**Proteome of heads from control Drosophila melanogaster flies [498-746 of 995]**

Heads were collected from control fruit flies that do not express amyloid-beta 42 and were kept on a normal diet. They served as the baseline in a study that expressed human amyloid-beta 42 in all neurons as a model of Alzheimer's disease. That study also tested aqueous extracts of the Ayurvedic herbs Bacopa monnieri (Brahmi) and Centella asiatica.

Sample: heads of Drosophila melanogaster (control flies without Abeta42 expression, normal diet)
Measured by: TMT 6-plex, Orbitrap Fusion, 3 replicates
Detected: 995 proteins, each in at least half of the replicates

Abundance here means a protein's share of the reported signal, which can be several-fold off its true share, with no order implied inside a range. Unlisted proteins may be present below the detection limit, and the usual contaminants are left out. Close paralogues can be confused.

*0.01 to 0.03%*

| Gene | Protein id | Description |
| --- | --- | --- |
| 128up | P32234 | Guanylate binding protein 128up |
| a10 | Q27377 | Putative odorant-binding protein A10 |
| a5 | P54185 | Putative odorant-binding protein A5 |
| Abp1 | Q9VU84 | Drebrin-like protein |
| Acer | Q9VLJ6 | Angiotensin-converting enzyme-related protein |
| Acox1 | Q7KML2 | Acyl-coenzyme A oxidase 1 |
| Adi1 | Q6AWN0 | Acireductone dioxygenase |
| Agps | Q9V778 | Alkylglycerone-phosphate synthase |
| Agxt | Q9W3Z3 | Alanine--glyoxylate aminotransferase |
| AIF | Q9VQ79 | Putative apoptosis-inducing factor 1, mitochondrial |
| AIMP2 | Q9VUR3 | Probable aminoacyl tRNA synthase complex-interacting multifunctional protein 2 |
| Ak3 | Q9VGU6 | GTP:AMP phosphotransferase, mitochondrial |
| alien | Q94899 | COP9 signalosome complex subunit 2 |
| alpha-Man-Ia | P53624 | Mannosyl-oligosaccharide alpha-1,2-mannosidase IA |
| Ance | Q10714 | Angiotensin-converting enzyme |
| Anp32a | Q9V895 | Acidic leucine-rich nuclear phosphoprotein 32 family member A |
| AnxB11 | Q9VXG4 | Annexin B11 |
| ApepP | Q9VJG0 | Xaa-Pro aminopeptidase ApepP |
| Arf1 | P61209 | ADP-ribosylation factor 1 |
| ArgRS | Q9VXN4 | Probable arginine--tRNA ligase, cytoplasmic |
| Arl6IP1 | Q9VES1 | ADP-ribosylation factor-like protein 6-interacting protein 1 |
| arm | P18824 | Armadillo segment polarity protein |
| Arp2 | P45888 | Actin-related protein 2 |
| Arp3 | P32392 | Actin-related protein 3 |
| AttA | P45884 | Attacin-A |
| Atx2 | Q8SWR8 | Ataxin-2 homolog |
| Bap60 | Q9VYG2 | Brahma-associated protein of 60 kDa |
| BaraA2 | C0HM00 | Baramicin A2 |
| ben | P35128 | Ubiquitin-conjugating enzyme E2 N |
| bero | Q9VII1 | UPAR/Ly6 domain-containing protein bero |
| beta-PheRS | Q9VCA5 | Phenylalanine--tRNA ligase beta subunit |
| betaCOP | P45437 | Coatomer subunit beta |
| BicD | P16568 | Protein bicaudal D |
| Bin1 | Q9VEX9 | Histone deacetylase complex subunit SAP18 |
| blp | Q9VF08 | Mitochondrial import inner membrane translocase subunit Tim16 |
| boca | Q8T9B6 | LDLR chaperone boca |
| bocks | Q709R6 | LEM domain-containing protein Bocksbeutel |
| boss | P22815 | Protein bride of sevenless |
| bsk | P92208 | Stress-activated protein kinase JNK |
| bun | Q24523 | Protein bunched, class 2/F/G isoform |
| bw | P12428 | Protein brown |
| cact | Q03017 | NF-kappa-B inhibitor cactus |
| Caf1-55 | Q24572 | Chromatin assembly factor 1 p55 subunit |
| caz | Q27294 | RNA-binding protein cabeza |
| Ccdc56 | P0DKM0 | Cytochrome c oxidase assembly factor 3, mitochondrial |
| Cdc37 | Q24276 | Hsp90 co-chaperone Cdc37 |
| Cdc42 | P40793 | Cdc42 homolog |
| Cdk5 | P48609 | Cyclin-dependent kinase 5 homolog |
| CG11334 | Q9V9X4 | Methylthioribose-1-phosphate isomerase |
| CG12375 | Q9VLS9 | Beta-lactamase-like protein 2 homolog |
| CG13096 | Q9VLK2 | Ribosomal L1 domain-containing protein CG13096 |
| CG1657 | Q9VZ08 | Receptor-mediated endocytosis protein 6 homolog |
| CG2200 | Q9VYH3 | Probable alpha-aspartyl dipeptidase |
| CG32500 | Q8SY96 | NFU1 iron-sulfur cluster scaffold homolog, mitochondrial |
| CG32795 | Q9U1M2 | Transmembrane protein 120 homolog |
| CG5065 | A1ZAI5 | Putative fatty acyl-CoA reductase CG5065 |
| CG5382 | Q9VD26 | Zinc finger protein-like 1 homolog |
| CG5532 | Q9W1K0 | Transmembrane protein 14 homolog |
| CG5641 | Q9VG73 | Interleukin enhancer-binding factor 2 homolog |
| CG7483 | Q9VHS8 | Eukaryotic initiation factor 4A-III |
| CG8306 | Q960W6 | Putative fatty acyl-CoA reductase CG8306 |
| CG8611 | Q86B47 | Probable ATP-dependent RNA helicase CG8611 |
| CG9231 | Q9VW12 | UPF0389 protein CG9231 |
| ChT | Q9VE46 | High-affinity choline transporter 1 |
| cin | P39205 | Molybdenum cofactor synthesis protein cinnamon |
| CkIalpha | P54367 | Casein kinase I isoform alpha |
| Clic | Q9VY78 | Chloride intracellular channel Clic |
| clu | A1ZAB5 | Protein clueless |
| Coq4 | Q9VVG6 | Ubiquinone biosynthesis protein COQ4 homolog, mitochondrial |
| cora | Q9V8R9 | Protein 4.1 homolog |
| cpa | Q9W2N0 | F-actin-capping protein subunit alpha |
| cPges | Q9VH95 | Cytosolic Prostaglandin E synthase |
| Cpn | Q02910 | Calphotin |
| cpo | Q01617 | Protein couch potato |
| Crag | Q9W3D3 | DENN domain-containing protein Crag |
| crok | Q9VKA0 | UPAR/Ly6 domain-containing protein crok |
| Ctl1 | Q9VZE7 | Choline transporter-like 1 |
| CtsL1 | Q95029 | Cathepsin L1 |
| Cyfip | Q9VF87 | Cytoplasmic FMR1-interacting protein |
| Cyp12e1 | Q9VGZ0 | Probable cytochrome P450 12e1, mitochondrial |
| Cyp28a5 | Q9V419 | Probable cytochrome P450 28a5 |
| Cyp311a1 | Q9VYQ7 | Probable cytochrome P450 311a1 |
| Cyp313a1 | Q9VFJ0 | Probable cytochrome P450 313a1 |
| Cyp6d5 | Q9VFP1 | Probable cytochrome P450 6d5 |
| Cyp6g1 | Q9V674 | Cytochrome P450 6g1 |
| Cyp6w1 | Q9V9L1 | Probable cytochrome P450 6w1 |
| Cyp9b2 | Q9V4I1 | Cytochrome P450 9b2 |
| Cys | P23779 | Cystatin-like protein |
| Cyt-b5 | Q9V4N3 | Cytochrome b5 |
| Cyt-b5-r | P19967 | Cytochrome b5-related protein |
| dally | Q24114 | Division abnormally delayed protein |
| DhpD | Q9VMY9 | Guanine deaminase |
| dl | P15330 | Embryonic polarity protein dorsal |
| dnc | P12252 | 3',5'-cyclic-AMP phosphodiesterase |
| dock | Q8IPW2 | SH2/SH3 adapter protein dreadlocks |
| drk | Q08012 | Growth factor receptor-bound protein 2 |
| Dys | Q9VDW6 | Dystrophin, isoforms A/C/F/G/H |
| Edg78E | P27779 | Pupal cuticle protein Edg-78E |
| eIF1 | Q9VZS3 | Eukaryotic translation initiation factor eIF1 |
| eIF3f1 | Q9VN50 | Eukaryotic translation initiation factor 3 subunit F-1 |
| eIF3g1 | Q9W4X7 | Eukaryotic translation initiation factor 3 subunit G-1 |
| eIF3h | Q9U9Q4 | Eukaryotic translation initiation factor 3 subunit H |
| eIF3i | O02195 | Eukaryotic translation initiation factor 3 subunit I |
| eIF3j | Q7K550 | Eukaryotic translation initiation factor 3 subunit J |
| eIF5 | Q9VXK6 | Eukaryotic translation initiation factor 5 |
| EMC8-9 | Q9W1Y1 | ER membrane protein complex subunit 8/9 homolog |
| Fib | Q9W1V3 | rRNA 2'-O-methyltransferase fibrillarin |
| Fitm2 | Q9VRJ2 | Acyl-coenzyme A diphosphatase FITM2 |
| Fkbp39 | P54397 | 39 kDa FK506-binding nuclear protein |
| for | Q03043 | cGMP-dependent protein kinase, isozyme 2 forms cD4/T1/T3A/T3B |
| G6pd | P12646 | Glucose-6-phosphate 1-dehydrogenase |
| Galphas | P20354 | G protein alpha s subunit |
| Ge-1 | Q9VKK1 | Enhancer of mRNA-decapping protein 4 homolog |
| Ggamma1 | P38040 | Guanine nucleotide-binding protein subunit gamma-1 |
| GlnRS | Q9Y105 | Probable glutamine--tRNA ligase |
| Glut1 | Q8IRI6 | Glucose transporter type 1 |
| Gmd | Q9VMW9 | GDP-mannose 4,6 dehydratase |
| gw | Q8SY33 | Protein Gawky |
| hig | Q09101 | Locomotion-related protein Hikaru genki |
| Hil | Q0E908 | Hillarin |
| Hrs | Q960X8 | Hepatocyte growth factor-regulated tyrosine kinase substrate |
| Hsc70-1 | P29843 | Heat shock 70 kDa protein cognate 1 |
| Hsp22 | P02515 | Heat shock protein 22 |
| Hsp26 | P02517 | Heat shock protein 26 |
| Hsp27 | P02518 | Heat shock protein 27 |
| Hsp67Bc | P22979 | Heat shock protein 67B3 |
| Hsp68 | O97125 | Heat shock protein 68 |
| Ide | P22817 | Insulin-degrading enzyme |
| Idgf2 | Q9V3D4 | Chitinase-like protein Idgf2 |
| ImpL2 | Q09024 | Neural/ectodermal development factor IMP-L2 |
| Indy | Q9VVT2 | Protein I'm not dead yet |
| IscU | Q9VHK6 | Iron-sulfur cluster assembly enzyme IscU |
| KFase | Q9VMC9 | Kynurenine formamidase |
| Klp10A | Q960Z0 | Kinesin-like protein Klp10A |
| l(2)tid | Q27237 | DnaJ homolog l(2)tid, mitochondrial |
| La | P40796 | La protein homolog |
| Larp4B | Q9I7T7 | La-related protein Larp4B |
| Ldh | Q95028 | L-lactate dehydrogenase |
| Lon | Q7KUT2 | Lon protease homolog, mitochondrial |
| MagR | Q8T3X9 | Iron-sulfur cluster assembly 1 homolog, mitochondrial |
| Marf | Q7YU24 | Transmembrane GTPase Marf |
| Mccc2 | Q9V9A7 | Probable methylcrotonoyl-CoA carboxylase beta chain, mitochondrial |
| MCU | Q8IQ70 | Calcium uniporter protein, mitochondrial |
| me31B | P23128 | ATP-dependent RNA helicase me31b |
| mEFG1 | Q9VM33 | Elongation factor G, mitochondrial |
| mEFTs | Q9VJC7 | Elongation factor Ts, mitochondrial |
| mfrn | Q9VAY3 | Mitoferrin |
| mindy3 | Q9VWN5 | Ubiquitin carboxyl-terminal hydrolase MINDY-3 homolog |
| Mo25 | P91891 | Protein Mo25 |
| mod(mdg4) | Q86B87 | Modifier of mdg4 |
| Motor | Q9W5A5 | Protein movement modulator |
| mRpS25 | Q9VY28 | Small ribosomal subunit protein mS25 |
| mt:ND3 | P18930 | NADH-ubiquinone oxidoreductase chain 3 |
| Nasp | Q9I7K6 | Nuclear autoantigenic sperm protein homolog |
| Naus | Q8SX68 | CTTNBP2 N-terminal-like protein |
| Nckx30C | Q9U6A0 | Sodium/potassium/calcium exchanger Nckx30C |
| ND-18 | Q9VWI0 | NADH dehydrogenase [ubiquinone] iron-sulfur protein 4, mitochondrial |
| Nedd4 | Q9VVI3 | E3 ubiquitin-protein ligase Nedd-4 |
| Nelf-E | P92204 | Negative elongation factor E |
| Nep2 | A0A0B4K692 | Neprilysin-2 |
| Neurochondrin | Q9VI25 | Neurochondrin homolog |
| Npc2a | Q9VQ62 | NPC intracellular cholesterol transporter 2 homolog a |
| nrm | Q9VEG9 | Nurim homolog |
| Nrt | P23654 | Neurotactin |
| Nsf2 | P54351 | Vesicle-fusing ATPase 2 |
| numb | P16554 | Protein numb |
| Nup205 | Q8IQV9 | Nuclear pore complex protein Nup205 |
| Nup58 | Q9VDV3 | Nuclear pore complex protein Nup58 |
| Nup98-96 | Q9VCH5 | Nuclear pore complex protein Nup98-Nup96 |
| Oadh | Q9VA02 | Probable 2-oxoadipate dehydrogenase complex component E1 homolog |
| Obp28a | P54195 | General odorant-binding protein 28a |
| Obp56a | Q9V8Y2 | General odorant-binding protein 56a |
| p115 | Q9W3N6 | General vesicular transport factor p115 |
| Paf-AHalpha | Q9VXP4 | Platelet-activating factor acetylhydrolase IB subunit beta homolog |
| path | Q9VT04 | Proton-coupled amino acid transporter-like protein pathetic |
| Patj | Q9NB04 | Patj homolog |
| Pcp | P14484 | Pupal cuticle protein |
| Pgant7 | Q8MV48 | N-acetylgalactosaminyltransferase 7 |
| pic | Q9XYZ5 | DNA damage-binding protein 1 |
| PIG-B | Q9VZM5 | GPI mannosyltransferase 3 |
| Pis | Q8SX37 | CDP-diacylglycerol--inositol 3-phosphatidyltransferase |
| Pmm2 | Q9VTZ6 | Phosphomannomutase |
| Polr2B | P08266 | DNA-directed RNA polymerase II subunit RPB2 |
| pont | Q9VH07 | RuvB-like helicase 1 |
| pr | P48611 | 6-pyruvoyl tetrahydrobiopterin synthase |
| primo-1 | P82890 | Low molecular weight phosphotyrosine protein phosphatase 1 |
| PRL-1 | O61722 | PRL-1 phosphatase |
| Pss | Q9VPD3 | Phosphatidylserine synthase |
| QC | Q9VRQ9 | Glutaminyl-peptide cyclotransferase |
| r | P05990 | Multifunctional protein r |
| Rab26 | Q9VP48 | Ras-related protein Rab-26 |
| Rab3 | P25228 | Ras-related protein Rab-3 |
| Rab5 | Q9V3I2 | Ras-related protein Rab5 |
| Rab7 | O76742 | Ras-related protein Rab7 |
| Rap1 | P08645 | Ras-related protein Rap1 |
| Ras85D | P08646 | Ras-like protein 1 |
| Rcc1 | P25171 | Regulator of chromosome condensation |
| Reg-2 | Q94915 | Rhythmically expressed gene 2 protein |
| Rfk | O76206 | Putative riboflavin kinase |
| rl | P40417 | Mitogen-activated protein kinase ERK-A |
| Rnp4F | Q9W4D2 | RNA-binding protein 4F |
| RpL32 | P04359 | Large ribosomal subunit protein eL32 |
| Rpn11 | Q9V3H2 | 26S proteasome non-ATPase regulatory subunit 14 |
| Rpn13 | Q7K2G1 | Proteasomal ubiquitin receptor ADRM1 homolog |
| RpS12 | P80455 | Small ribosomal subunit protein eS12 |
| RpS28b | Q9W334 | Small ribosomal subunit protein eS28 |
| rush | O76902 | Pleckstrin homology domain-containing family F member 1 homolog |
| ry | P10351 | Xanthine dehydrogenase |
| Sac1 | Q9W0I6 | Phosphatidylinositol-3-phosphatase SAC1 |
| san | Q9NHD5 | Probable N-acetyltransferase san |
| scb | O44386 | Integrin alpha-PS3 |
| Sec15 | Q9VDE6 | Exocyst complex component 6 |
| Septin2 | P54359 | Septin-2 |
| Sfxn2 | Q9VVW3 | Sideroflexin-2 |
| shg | Q24298 | DE-cadherin |
| Slh | Q24179 | Protein sly1 homolog |
| SmB | Q05856 | Small nuclear ribonucleoprotein-associated protein B |
| sn | Q24524 | Protein singed |
| Spase22-23 | Q9VCA9 | Signal peptidase complex subunit 3 |
| Spase25 | Q9VYY2 | Signal peptidase complex subunit 2 |
| SPE | Q9VCJ8 | Spaetzle-processing enzyme |
| Spn27A | Q9V3N1 | Serine protease inhibitor 27A |
| Spn42Dd | Q7YTY6 | Serine protease inhibitor 42Dd |
| sturkopf | Q9W0H3 | Lipid droplet-associated hydrolase |
| Su(var)205 | P05205 | Heterochromatin protein 1 |
| Surf4 | O18405 | Surfeit locus protein 4 homolog |
| Syb | P18489 | Synaptobrevin |
| Tctp | Q9VGS2 | Translationally-controlled tumor protein homolog |
| TfIIS | P20232 | Transcription elongation factor S-II |
| Tim10 | Q9W2D6 | Mitochondrial import inner membrane translocase subunit Tim10 |
| Tom40 | Q9U4L6 | Mitochondrial import receptor subunit TOM40 homolog 1 |
| TotC | Q8IN43 | Protein Turandot C |
| trc | Q9NBK5 | Serine/threonine-protein kinase tricornered |
| trpl | P48994 | Transient-receptor-potential-like protein |
| Tsf2 | Q9VTZ5 | Transferrin 2 |
| ttm50 | Q9W4V8 | Mitochondrial import inner membrane translocase subunit TIM50-C |
| twf | Q9VFM9 | Twinfilin |
| tws | P36872 | Protein phosphatase PP2A 55 kDa regulatory subunit |
| Ubc10 | Q7K738 | Ubiquitin-conjugating enzyme E2-18 kDa |
| Ubc4 | P52486 | Ubiquitin-conjugating enzyme E2-22 kDa |
| Uch | P35122 | Ubiquitin carboxyl-terminal hydrolase |
| unc-104 | A1ZAJ2 | Kinesin-like protein unc-104 |
| Urod | Q9V595 | Uroporphyrinogen decarboxylase |
| VAChT | O17444 | Vesicular acetylcholine transporter |
| Vps60 | Q9VVI9 | Charged multivesicular body protein 5 |
| wdp | Q9W266 | Protein windpipe |
| yellow-f2 | Q9VG08 | L-dopachrome tautomerase yellow-f2 |
| YME1L | F3YDF1 | ATP-dependent zinc metalloprotease YME1L |
| Zpr1 | Q9W379 | Zinc finger protein ZPR1 |